## VIT_14s0068g01110, Alpha-mannosidase, Vitis vinifera

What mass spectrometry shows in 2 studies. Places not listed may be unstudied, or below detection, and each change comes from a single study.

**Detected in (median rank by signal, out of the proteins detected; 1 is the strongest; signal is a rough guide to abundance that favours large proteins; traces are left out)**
- leaf petiole: no. 340 of 3900 (1 study)
- leaf petiole (Vitis vinifera with Grapevine red blotch virus): no. 470 of 4000 (1 study)

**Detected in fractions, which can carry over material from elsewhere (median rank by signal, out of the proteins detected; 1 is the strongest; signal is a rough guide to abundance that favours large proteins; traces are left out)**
- leaf, apoplastic fluid: no. 14 of 280 (1 study)